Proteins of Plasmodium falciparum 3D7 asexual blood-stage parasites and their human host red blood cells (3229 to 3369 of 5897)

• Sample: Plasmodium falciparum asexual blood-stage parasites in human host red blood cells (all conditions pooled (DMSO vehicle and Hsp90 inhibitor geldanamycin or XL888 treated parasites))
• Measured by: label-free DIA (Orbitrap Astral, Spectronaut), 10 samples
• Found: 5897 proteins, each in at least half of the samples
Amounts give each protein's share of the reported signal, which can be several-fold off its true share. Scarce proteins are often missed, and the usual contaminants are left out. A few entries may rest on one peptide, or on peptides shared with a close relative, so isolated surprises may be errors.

{"Rank": 3229, "Gene": "PF3D7_1429500", "Protein": "Diphthamide biosynthesis protein 2, putative", "Matched species": "Plasmodium falciparum", "Amount (ppm)": 38, "Detected in": "10/10"}
{"Rank": 3230, "Gene": "PF3D7_0803400", "Protein": "DNA repair and recombination protein RAD54, putative", "Matched species": "Plasmodium falciparum", "Amount (ppm)": 38, "Detected in": "10/10"}
{"Rank": 3231, "Gene": "PF3D7_1359100", "Protein": "riboflavin kinase", "Matched species": "Plasmodium falciparum", "Amount (ppm)": 38, "Detected in": "10/10"}
{"Rank": 3232, "Gene": "PF3D7_1012100", "Protein": "Uncharacterized protein", "Matched species": "Plasmodium falciparum", "Amount (ppm)": 38, "Detected in": "10/10"}
{"Rank": 3233, "Gene": "PF3D7_0916500", "Protein": "Ubiquitin fusion degradation protein 1", "Matched species": "Plasmodium falciparum", "Amount (ppm)": 38, "Detected in": "10/10"}
{"Rank": 3234, "Gene": "RH2b", "Protein": "Reticulocyte-binding protein homolog 2b", "Matched species": "Plasmodium falciparum", "Amount (ppm)": 38, "Detected in": "10/10"}
{"Rank": 3235, "Gene": "DHX15", "Protein": "ATP-dependent RNA helicase DHX15", "Matched species": "Homo sapiens", "Amount (ppm)": 38, "Detected in": "10/10"}
{"Rank": 3236, "Gene": "SCAMP4", "Protein": "Secretory carrier-associated membrane protein 4", "Matched species": "Homo sapiens", "Amount (ppm)": 38, "Detected in": "10/10"}
{"Rank": 3237, "Gene": "PF3D7_1345500", "Protein": "E2 ubiquitin-conjugating enzyme", "Matched species": "Plasmodium falciparum", "Amount (ppm)": 38, "Detected in": "10/10"}
{"Rank": 3238, "Gene": "PDIA6", "Protein": "Protein disulfide-isomerase A6", "Matched species": "Homo sapiens", "Amount (ppm)": 38, "Detected in": "10/10"}
{"Rank": 3239, "Gene": "PF3D7_1425700", "Protein": "Uncharacterized protein", "Matched species": "Plasmodium falciparum", "Amount (ppm)": 38, "Detected in": "10/10"}
{"Rank": 3240, "Gene": "PF3D7_0933500", "Protein": "Gamma-tubulin complex component, putative", "Matched species": "Plasmodium falciparum", "Amount (ppm)": 38, "Detected in": "10/10"}
{"Rank": 3241, "Gene": "PF3D7_0721800", "Protein": "26S proteasome complex subunit DSS1", "Matched species": "Plasmodium falciparum", "Amount (ppm)": 38, "Detected in": "10/10"}
{"Rank": 3242, "Gene": "PF3D7_1359200", "Protein": "High mobility group protein B4, putative", "Matched species": "Plasmodium falciparum", "Amount (ppm)": 38, "Detected in": "10/10"}
{"Rank": 3243, "Gene": "PRPS2", "Protein": "Ribose-phosphate pyrophosphokinase 2", "Matched species": "Homo sapiens", "Amount (ppm)": 38, "Detected in": "10/10"}
{"Rank": 3244, "Gene": "UPF1", "Protein": "Regulator of nonsense transcripts 1", "Matched species": "Homo sapiens", "Amount (ppm)": 38, "Detected in": "10/10"}
{"Rank": 3245, "Gene": "STX11", "Protein": "Syntaxin-11", "Matched species": "Homo sapiens", "Amount (ppm)": 38, "Detected in": "10/10"}
{"Rank": 3246, "Gene": "PF3D7_0829100", "Protein": "Coiled-coil domain-containing protein 124, putative", "Matched species": "Plasmodium falciparum", "Amount (ppm)": 38, "Detected in": "10/10"}
{"Rank": 3247, "Gene": "PF3D7_1355900", "Protein": "RWD domain-containing protein, putative", "Matched species": "Plasmodium falciparum", "Amount (ppm)": 38, "Detected in": "10/10"}
{"Rank": 3248, "Gene": "PF3D7_0412300", "Protein": "Phosphopantothenoylcysteine synthetase, putative", "Matched species": "Plasmodium falciparum", "Amount (ppm)": 38, "Detected in": "10/10"}
{"Rank": 3249, "Gene": "PF3D7_1303100", "Protein": "Methyltransferase, putative", "Matched species": "Plasmodium falciparum", "Amount (ppm)": 38, "Detected in": "9/10"}
{"Rank": 3250, "Gene": "PF3D7_1239900", "Protein": "Vacuolar protein sorting-associated protein 16, putative", "Matched species": "Plasmodium falciparum", "Amount (ppm)": 38, "Detected in": "10/10"}
{"Rank": 3251, "Gene": "UBE2L3", "Protein": "Ubiquitin-conjugating enzyme E2 L3", "Matched species": "Homo sapiens", "Amount (ppm)": 38, "Detected in": "10/10"}
{"Rank": 3252, "Gene": "PF3D7_0618100", "Protein": "RAP domain-containing protein", "Matched species": "Plasmodium falciparum", "Amount (ppm)": 38, "Detected in": "10/10"}
{"Rank": 3253, "Gene": "CDK2", "Protein": "Cyclin-dependent kinase 2", "Matched species": "Homo sapiens", "Amount (ppm)": 38, "Detected in": "10/10"}
{"Rank": 3254, "Gene": "DDOST", "Protein": "Dolichyl-diphosphooligosaccharide--protein glycosyltransferase 48 kDa subunit", "Matched species": "Homo sapiens", "Amount (ppm)": 38, "Detected in": "10/10"}
{"Rank": 3255, "Gene": "PF3D7_1445600", "Protein": "RNA-binding protein, putative", "Matched species": "Plasmodium falciparum", "Amount (ppm)": 38, "Detected in": "10/10"}
{"Rank": 3256, "Gene": "PDAP1", "Protein": "28 kDa heat- and acid-stable phosphoprotein", "Matched species": "Homo sapiens", "Amount (ppm)": 38, "Detected in": "10/10"}
{"Rank": 3257, "Gene": "PF3D7_0925200", "Protein": "Ribosomal RNA-processing protein 8", "Matched species": "Plasmodium falciparum", "Amount (ppm)": 38, "Detected in": "10/10"}
{"Rank": 3258, "Gene": "THBS1", "Protein": "Thrombospondin-1", "Matched species": "Homo sapiens", "Amount (ppm)": 38, "Detected in": "10/10"}
{"Rank": 3259, "Gene": "GSTM3", "Protein": "Glutathione S-transferase Mu 3", "Matched species": "Homo sapiens", "Amount (ppm)": 38, "Detected in": "10/10"}
{"Rank": 3260, "Gene": "PF3D7_1417900", "Protein": "ATP synthase-associated protein, putative", "Matched species": "Plasmodium falciparum", "Amount (ppm)": 38, "Detected in": "10/10"}
{"Rank": 3261, "Gene": "PF3D7_1202800", "Protein": "DNA/RNA-binding protein, putative", "Matched species": "Plasmodium falciparum", "Amount (ppm)": 38, "Detected in": "10/10"}
{"Rank": 3262, "Gene": "PF3D7_1115200", "Protein": "Histone-lysine N-methyltransferase SET7", "Matched species": "Plasmodium falciparum", "Amount (ppm)": 38, "Detected in": "10/10"}
{"Rank": 3263, "Gene": "CDV3", "Protein": "Protein CDV3 homolog", "Matched species": "Homo sapiens", "Amount (ppm)": 38, "Detected in": "10/10"}
{"Rank": 3264, "Gene": "PF3D7_0710700", "Protein": "Uncharacterized protein", "Matched species": "Plasmodium falciparum", "Amount (ppm)": 38, "Detected in": "10/10"}
{"Rank": 3265, "Gene": "PF3D7_0821500", "Protein": "Ribosomal RNA small subunit methyltransferase NEP1, putative", "Matched species": "Plasmodium falciparum", "Amount (ppm)": 38, "Detected in": "10/10"}
{"Rank": 3266, "Gene": "ARIH2", "Protein": "E3 ubiquitin-protein ligase ARIH2", "Matched species": "Homo sapiens", "Amount (ppm)": 38, "Detected in": "10/10"}
{"Rank": 3267, "Gene": "PF3D7_1472000", "Protein": "Pre-mRNA-splicing factor ISY1, putative", "Matched species": "Plasmodium falciparum", "Amount (ppm)": 38, "Detected in": "10/10"}
{"Rank": 3268, "Gene": "CFL2", "Protein": "Cofilin-2", "Matched species": "Homo sapiens", "Amount (ppm)": 37, "Detected in": "9/10"}
{"Rank": 3269, "Gene": "ENO1", "Protein": "Alpha-enolase", "Matched species": "Homo sapiens", "Amount (ppm)": 37, "Detected in": "10/10"}
{"Rank": 3270, "Gene": "PF3D7_1477200", "Protein": "Uncharacterized protein", "Matched species": "Plasmodium falciparum", "Amount (ppm)": 37, "Detected in": "10/10"}
{"Rank": 3271, "Gene": "SPPL2A", "Protein": "Signal peptide peptidase-like 2A", "Matched species": "Homo sapiens", "Amount (ppm)": 37, "Detected in": "10/10"}
{"Rank": 3272, "Gene": "PF3D7_0319200", "Protein": "CCR4 domain-containing protein 4, putative", "Matched species": "Plasmodium falciparum", "Amount (ppm)": 37, "Detected in": "10/10"}
{"Rank": 3273, "Gene": "PF3D7_0509800", "Protein": "1-phosphatidylinositol 4-kinase", "Matched species": "Plasmodium falciparum", "Amount (ppm)": 37, "Detected in": "10/10"}
{"Rank": 3274, "Gene": "CRK2", "Protein": "Cyclin-dependent kinase 2 homolog", "Matched species": "Plasmodium falciparum", "Amount (ppm)": 37, "Detected in": "10/10"}
{"Rank": 3275, "Gene": "PF3D7_1221600", "Protein": "Protein TSSC1, putative", "Matched species": "Plasmodium falciparum", "Amount (ppm)": 37, "Detected in": "10/10"}
{"Rank": 3276, "Gene": "PF3D7_1223800", "Protein": "Citrate/oxoglutarate carrier protein, putative", "Matched species": "Plasmodium falciparum", "Amount (ppm)": 37, "Detected in": "10/10"}
{"Rank": 3277, "Gene": "RPS10", "Protein": "Small ribosomal subunit protein eS10", "Matched species": "Homo sapiens", "Amount (ppm)": 37, "Detected in": "10/10"}
{"Rank": 3278, "Gene": "AGFG1", "Protein": "Arf-GAP domain and FG repeat-containing protein 1", "Matched species": "Homo sapiens", "Amount (ppm)": 37, "Detected in": "10/10"}
{"Rank": 3279, "Gene": "UBE2M", "Protein": "NEDD8-conjugating enzyme Ubc12", "Matched species": "Homo sapiens", "Amount (ppm)": 37, "Detected in": "10/10"}
{"Rank": 3280, "Gene": "PF3D7_0824500", "Protein": "Uncharacterized protein", "Matched species": "Plasmodium falciparum", "Amount (ppm)": 37, "Detected in": "8/10"}
{"Rank": 3281, "Gene": "C11orf54", "Protein": "Ester hydrolase C11orf54", "Matched species": "Homo sapiens", "Amount (ppm)": 37, "Detected in": "10/10"}
{"Rank": 3282, "Gene": "PF3D7_1214600", "Protein": "Adrenodoxin-type ferredoxin, putative", "Matched species": "Plasmodium falciparum", "Amount (ppm)": 37, "Detected in": "10/10"}
{"Rank": 3283, "Gene": "DCTN3", "Protein": "Dynactin subunit 3", "Matched species": "Homo sapiens", "Amount (ppm)": 37, "Detected in": "10/10"}
{"Rank": 3284, "Gene": "PF3D7_1013200", "Protein": "Transcription factor with AP2 domain(S)", "Matched species": "Plasmodium falciparum", "Amount (ppm)": 37, "Detected in": "10/10"}
{"Rank": 3285, "Gene": "PF3D7_1250600", "Protein": "Translation initiation factor eIF2B subunit beta", "Matched species": "Plasmodium falciparum", "Amount (ppm)": 37, "Detected in": "10/10"}
{"Rank": 3286, "Gene": "PF3D7_1369000", "Protein": "Glycosylphosphatidylinositol anchor attachment 1 protein, putative", "Matched species": "Plasmodium falciparum", "Amount (ppm)": 37, "Detected in": "10/10"}
{"Rank": 3287, "Gene": "PF3D7_1429000", "Protein": "Protein archease, putative", "Matched species": "Plasmodium falciparum", "Amount (ppm)": 37, "Detected in": "10/10"}
{"Rank": 3288, "Gene": "PFC0225c", "Protein": "Elongation factor Ts, mitochondrial", "Matched species": "Plasmodium falciparum", "Amount (ppm)": 37, "Detected in": "10/10"}
{"Rank": 3289, "Gene": "PF3D7_1225600", "Protein": "Uncharacterized protein PF3D7_1225600", "Matched species": "Plasmodium falciparum", "Amount (ppm)": 37, "Detected in": "10/10"}
{"Rank": 3290, "Gene": "PF3D7_0730500", "Protein": "Transcription factor with AP2 domain(S)", "Matched species": "Plasmodium falciparum", "Amount (ppm)": 37, "Detected in": "10/10"}
{"Rank": 3291, "Gene": "PF3D7_0215100", "Protein": "RING-type E3 ubiquitin transferase", "Matched species": "Plasmodium falciparum", "Amount (ppm)": 37, "Detected in": "10/10"}
{"Rank": 3292, "Gene": "RAD23B", "Protein": "UV excision repair protein RAD23 homolog B", "Matched species": "Homo sapiens", "Amount (ppm)": 37, "Detected in": "10/10"}
{"Rank": 3293, "Gene": "PF3D7_0717300", "Protein": "Transcription initiation factor IIE subunit alpha, putative", "Matched species": "Plasmodium falciparum", "Amount (ppm)": 37, "Detected in": "10/10"}
{"Rank": 3294, "Gene": "USP12/USP46", "Protein": "Ubiquitin carboxyl-terminal hydrolase 12", "Matched species": "Homo sapiens", "Amount (ppm)": 37, "Detected in": "10/10"}
{"Rank": 3295, "Gene": "PF3D7_1248300", "Protein": "BAP29/BAP31 transmembrane domain-containing protein", "Matched species": "Plasmodium falciparum", "Amount (ppm)": 37, "Detected in": "10/10"}
{"Rank": 3296, "Gene": "PF3D7_0317700", "Protein": "CPSF (Cleavage and polyadenylation specific factor), subunit A, putative", "Matched species": "Plasmodium falciparum", "Amount (ppm)": 37, "Detected in": "10/10"}
{"Rank": 3297, "Gene": "THG1L", "Protein": "Probable tRNA(His) guanylyltransferase", "Matched species": "Homo sapiens", "Amount (ppm)": 37, "Detected in": "10/10"}
{"Rank": 3298, "Gene": "ZDHHC3", "Protein": "Palmitoyltransferase ZDHHC3", "Matched species": "Homo sapiens", "Amount (ppm)": 37, "Detected in": "10/10"}
{"Rank": 3299, "Gene": "PF3D7_0313400", "Protein": "ATPase AAA-type core domain-containing protein", "Matched species": "Plasmodium falciparum", "Amount (ppm)": 37, "Detected in": "10/10"}
{"Rank": 3300, "Gene": "PF3D7_0715800", "Protein": "Drug/metabolite transporter DMT1, putative", "Matched species": "Plasmodium falciparum", "Amount (ppm)": 37, "Detected in": "10/10"}
{"Rank": 3301, "Gene": "EHBP1L1", "Protein": "EH domain-binding protein 1-like protein 1", "Matched species": "Homo sapiens", "Amount (ppm)": 37, "Detected in": "10/10"}
{"Rank": 3302, "Gene": "CPQ", "Protein": "Carboxypeptidase Q", "Matched species": "Homo sapiens", "Amount (ppm)": 37, "Detected in": "10/10"}
{"Rank": 3303, "Gene": "PF3D7_1210700", "Protein": "Uncharacterized protein", "Matched species": "Plasmodium falciparum", "Amount (ppm)": 37, "Detected in": "7/10"}
{"Rank": 3304, "Gene": "PF3D7_1107100", "Protein": "Nucleic acid binding protein, putative", "Matched species": "Plasmodium falciparum", "Amount (ppm)": 37, "Detected in": "10/10"}
{"Rank": 3305, "Gene": "ERGIC2", "Protein": "Endoplasmic reticulum-Golgi intermediate compartment protein 2", "Matched species": "Homo sapiens", "Amount (ppm)": 37, "Detected in": "10/10"}
{"Rank": 3306, "Gene": "PF3D7_1421400", "Protein": "DNA-directed RNA polymerase III subunit RPC6", "Matched species": "Plasmodium falciparum", "Amount (ppm)": 37, "Detected in": "10/10"}
{"Rank": 3307, "Gene": "PF3D7_0936600", "Protein": "Plasmodium RESA N-terminal domain-containing protein", "Matched species": "Plasmodium falciparum", "Amount (ppm)": 37, "Detected in": "10/10"}
{"Rank": 3308, "Gene": "PF3D7_1312400", "Protein": "Translation initiation factor IF-2, putative", "Matched species": "Plasmodium falciparum", "Amount (ppm)": 37, "Detected in": "10/10"}
{"Rank": 3309, "Gene": "PF3D7_0905000", "Protein": "Thioredoxin-like protein", "Matched species": "Plasmodium falciparum", "Amount (ppm)": 37, "Detected in": "10/10"}
{"Rank": 3310, "Gene": "ARG1", "Protein": "Arginase-1", "Matched species": "Homo sapiens", "Amount (ppm)": 37, "Detected in": "10/10"}
{"Rank": 3311, "Gene": "VPS37A", "Protein": "Vacuolar protein sorting-associated protein 37A", "Matched species": "Homo sapiens", "Amount (ppm)": 37, "Detected in": "10/10"}
{"Rank": 3312, "Gene": "PF3D7_1402400", "Protein": "Zinc finger protein, putative", "Matched species": "Plasmodium falciparum", "Amount (ppm)": 37, "Detected in": "10/10"}
{"Rank": 3313, "Gene": "PF3D7_1365800", "Protein": "Uncharacterized protein", "Matched species": "Plasmodium falciparum", "Amount (ppm)": 37, "Detected in": "10/10"}
{"Rank": 3314, "Gene": "NRBP1", "Protein": "Nuclear receptor-binding protein", "Matched species": "Homo sapiens", "Amount (ppm)": 37, "Detected in": "10/10"}
{"Rank": 3315, "Gene": "PF3D7_1203400", "Protein": "Major facilitator superfamily domain-containing protein, putative", "Matched species": "Plasmodium falciparum", "Amount (ppm)": 37, "Detected in": "10/10"}
{"Rank": 3316, "Gene": "PF3D7_0408300", "Protein": "Zinc finger Ran-binding domain-containing protein 2", "Matched species": "Plasmodium falciparum", "Amount (ppm)": 37, "Detected in": "10/10"}
{"Rank": 3317, "Gene": "PF3D7_0218400", "Protein": "ATP-dependent RNA helicase DDX47, putative", "Matched species": "Plasmodium falciparum", "Amount (ppm)": 37, "Detected in": "10/10"}
{"Rank": 3318, "Gene": "PF3D7_1434700", "Protein": "Mitochondrial import inner membrane translocase subunit TIM17, putative", "Matched species": "Plasmodium falciparum", "Amount (ppm)": 37, "Detected in": "10/10"}
{"Rank": 3319, "Gene": "GART", "Protein": "Trifunctional purine biosynthetic protein adenosine-3", "Matched species": "Homo sapiens", "Amount (ppm)": 37, "Detected in": "10/10"}
{"Rank": 3320, "Gene": "MED6", "Protein": "Mediator of RNA polymerase II transcription subunit 6", "Matched species": "Plasmodium falciparum", "Amount (ppm)": 37, "Detected in": "10/10"}
{"Rank": 3321, "Gene": "PF3D7_1041300", "Protein": "Erythrocyte membrane protein 1, PfEMP1", "Matched species": "Plasmodium falciparum", "Amount (ppm)": 36, "Detected in": "10/10"}
{"Rank": 3322, "Gene": "SELENOO", "Protein": "Protein adenylyltransferase SelO, mitochondrial", "Matched species": "Homo sapiens", "Amount (ppm)": 36, "Detected in": "10/10"}
{"Rank": 3323, "Gene": "PF3D7_0908600", "Protein": "Putative tRNA (cytidine(32)/guanosine(34)-2'-O)-methyltransferase", "Matched species": "Plasmodium falciparum", "Amount (ppm)": 36, "Detected in": "10/10"}
{"Rank": 3324, "Gene": "PF3D7_1473100", "Protein": "GTPase-activating protein, putative", "Matched species": "Plasmodium falciparum", "Amount (ppm)": 36, "Detected in": "10/10"}
{"Rank": 3325, "Gene": "PF3D7_1472100", "Protein": "Protein YIPF", "Matched species": "Plasmodium falciparum", "Amount (ppm)": 36, "Detected in": "10/10"}
{"Rank": 3326, "Gene": "PF3D7_1447400", "Protein": "Uncharacterized protein", "Matched species": "Plasmodium falciparum", "Amount (ppm)": 36, "Detected in": "10/10"}
{"Rank": 3327, "Gene": "USP4", "Protein": "Ubiquitin carboxyl-terminal hydrolase 4", "Matched species": "Homo sapiens", "Amount (ppm)": 36, "Detected in": "10/10"}
{"Rank": 3328, "Gene": "DPYSL2", "Protein": "Dihydropyrimidinase-related protein 2", "Matched species": "Homo sapiens", "Amount (ppm)": 36, "Detected in": "10/10"}
{"Rank": 3329, "Gene": "PF3D7_0409200", "Protein": "DDB1- and CUL4-associated factor 13", "Matched species": "Plasmodium falciparum", "Amount (ppm)": 36, "Detected in": "10/10"}
{"Rank": 3330, "Gene": "DPCD", "Protein": "Protein DPCD", "Matched species": "Homo sapiens", "Amount (ppm)": 36, "Detected in": "10/10"}
{"Rank": 3331, "Gene": "PF3D7_0424200", "Protein": "Reticulocyte binding protein homologue 4", "Matched species": "Plasmodium falciparum", "Amount (ppm)": 36, "Detected in": "10/10"}
{"Rank": 3332, "Gene": "PF3D7_1364300", "Protein": "RNA helicase", "Matched species": "Plasmodium falciparum", "Amount (ppm)": 36, "Detected in": "10/10"}
{"Rank": 3333, "Gene": "OLFM4", "Protein": "Olfactomedin-4", "Matched species": "Homo sapiens", "Amount (ppm)": 36, "Detected in": "10/10"}
{"Rank": 3334, "Gene": "NANS", "Protein": "N-acetylneuraminate-9-phosphate synthase", "Matched species": "Homo sapiens", "Amount (ppm)": 36, "Detected in": "10/10"}
{"Rank": 3335, "Gene": "ADA", "Protein": "Adenosine deaminase", "Matched species": "Homo sapiens", "Amount (ppm)": 36, "Detected in": "10/10"}
{"Rank": 3336, "Gene": "PF3D7_1429600", "Protein": "Endoplasmic reticulum transmembrane protein", "Matched species": "Plasmodium falciparum", "Amount (ppm)": 36, "Detected in": "10/10"}
{"Rank": 3337, "Gene": "SLC22A23", "Protein": "Solute carrier family 22 member 23", "Matched species": "Homo sapiens", "Amount (ppm)": 36, "Detected in": "10/10"}
{"Rank": 3338, "Gene": "PF3D7_1143200", "Protein": "DnaJ protein, putative", "Matched species": "Plasmodium falciparum", "Amount (ppm)": 36, "Detected in": "10/10"}
{"Rank": 3339, "Gene": "PF3D7_1250200", "Protein": "CSC1-like protein, putative", "Matched species": "Plasmodium falciparum", "Amount (ppm)": 36, "Detected in": "10/10"}
{"Rank": 3340, "Gene": "PF3D7_1214100", "Protein": "GPI ethanolamine phosphate transferase 3, putative", "Matched species": "Plasmodium falciparum", "Amount (ppm)": 36, "Detected in": "10/10"}
{"Rank": 3341, "Gene": "PF3D7_1325400", "Protein": "Malaria antigen", "Matched species": "Plasmodium falciparum", "Amount (ppm)": 36, "Detected in": "10/10"}
{"Rank": 3342, "Gene": "PF3D7_0703200", "Protein": "Uncharacterized protein", "Matched species": "Plasmodium falciparum", "Amount (ppm)": 36, "Detected in": "10/10"}
{"Rank": 3343, "Gene": "PF3D7_0321500", "Protein": "Peptidase, putative", "Matched species": "Plasmodium falciparum", "Amount (ppm)": 36, "Detected in": "10/10"}
{"Rank": 3344, "Gene": "PF3D7_1414100", "Protein": "Zinc finger protein, putative", "Matched species": "Plasmodium falciparum", "Amount (ppm)": 36, "Detected in": "10/10"}
{"Rank": 3345, "Gene": "SEC61A1", "Protein": "Protein transport protein Sec61 subunit alpha isoform 1", "Matched species": "Homo sapiens", "Amount (ppm)": 36, "Detected in": "10/10"}
{"Rank": 3346, "Gene": "PF3D7_0930400.2", "Protein": "Zinc finger protein, putative", "Matched species": "Plasmodium falciparum", "Amount (ppm)": 36, "Detected in": "10/10"}
{"Rank": 3347, "Gene": "ATP11A", "Protein": "Phospholipid-transporting ATPase IH", "Matched species": "Homo sapiens", "Amount (ppm)": 36, "Detected in": "10/10"}
{"Rank": 3348, "Gene": "PF3D7_0621700", "Protein": "RAP domain-containing protein", "Matched species": "Plasmodium falciparum", "Amount (ppm)": 36, "Detected in": "10/10"}
{"Rank": 3349, "Gene": "PF3D7_0624400", "Protein": "Uncharacterized protein", "Matched species": "Plasmodium falciparum", "Amount (ppm)": 36, "Detected in": "10/10"}
{"Rank": 3350, "Gene": "PF3D7_1111900", "Protein": "ubiquitinyl hydrolase 1", "Matched species": "Plasmodium falciparum", "Amount (ppm)": 36, "Detected in": "10/10"}
{"Rank": 3351, "Gene": "ERGIC3", "Protein": "Endoplasmic reticulum-Golgi intermediate compartment protein 3", "Matched species": "Homo sapiens", "Amount (ppm)": 36, "Detected in": "10/10"}
{"Rank": 3352, "Gene": "AP4B1", "Protein": "AP-4 complex subunit beta-1", "Matched species": "Homo sapiens", "Amount (ppm)": 36, "Detected in": "10/10"}
{"Rank": 3353, "Gene": "SUMO3/SUMO2/SUMO4", "Protein": "Small ubiquitin-related modifier 3", "Matched species": "Homo sapiens", "Amount (ppm)": 36, "Detected in": "10/10"}
{"Rank": 3354, "Gene": "PF3D7_1348600", "Protein": "Uncharacterized protein", "Matched species": "Plasmodium falciparum", "Amount (ppm)": 36, "Detected in": "10/10"}
{"Rank": 3355, "Gene": "MARVELD2", "Protein": "MARVEL domain-containing protein 2", "Matched species": "Homo sapiens", "Amount (ppm)": 36, "Detected in": "10/10"}
{"Rank": 3356, "Gene": "PLD1", "Protein": "Phospholipase D1", "Matched species": "Homo sapiens", "Amount (ppm)": 36, "Detected in": "10/10"}
{"Rank": 3357, "Gene": "SNX9", "Protein": "Sorting nexin-9", "Matched species": "Homo sapiens", "Amount (ppm)": 36, "Detected in": "10/10"}
{"Rank": 3358, "Gene": "PF3D7_1207600", "Protein": "tRNA delta(2)-isopentenylpyrophosphate transferase, putative", "Matched species": "Plasmodium falciparum", "Amount (ppm)": 36, "Detected in": "10/10"}
{"Rank": 3359, "Gene": "PF3D7_0606000", "Protein": "Uncharacterized protein", "Matched species": "Plasmodium falciparum", "Amount (ppm)": 36, "Detected in": "10/10"}
{"Rank": 3360, "Gene": "PF3D7_0410800", "Protein": "Asparagine-rich protein", "Matched species": "Plasmodium falciparum", "Amount (ppm)": 36, "Detected in": "10/10"}
{"Rank": 3361, "Gene": "AHSA1", "Protein": "Activator of 90 kDa heat shock protein ATPase homolog 1", "Matched species": "Homo sapiens", "Amount (ppm)": 36, "Detected in": "10/10"}
{"Rank": 3362, "Gene": "PF3D7_0409500", "Protein": "NAD(P)-binding protein, putative", "Matched species": "Plasmodium falciparum", "Amount (ppm)": 36, "Detected in": "10/10"}
{"Rank": 3363, "Gene": "PF3D7_0307400", "Protein": "ATP-dependent Clp protease proteolytic subunit", "Matched species": "Plasmodium falciparum", "Amount (ppm)": 36, "Detected in": "10/10"}
{"Rank": 3364, "Gene": "AP2A2", "Protein": "AP-2 complex subunit alpha-2", "Matched species": "Homo sapiens", "Amount (ppm)": 36, "Detected in": "10/10"}
{"Rank": 3365, "Gene": "PF3D7_0624200", "Protein": "SURP motif domain-containing protein", "Matched species": "Plasmodium falciparum", "Amount (ppm)": 36, "Detected in": "10/10"}
{"Rank": 3366, "Gene": "PF3D7_0530700", "Protein": "Methyltransferase domain-containing protein", "Matched species": "Plasmodium falciparum", "Amount (ppm)": 36, "Detected in": "10/10"}
{"Rank": 3367, "Gene": "PF3D7_0915200", "Protein": "Ribonuclease H2 subunit C, putative", "Matched species": "Plasmodium falciparum", "Amount (ppm)": 36, "Detected in": "10/10"}
{"Rank": 3368, "Gene": "TXNDC5", "Protein": "Thioredoxin domain-containing protein 5", "Matched species": "Homo sapiens", "Amount (ppm)": 36, "Detected in": "10/10"}
{"Rank": 3369, "Gene": "RAB3GAP1", "Protein": "Rab3 GTPase-activating protein catalytic subunit", "Matched species": "Homo sapiens", "Amount (ppm)": 36, "Detected in": "10/10"}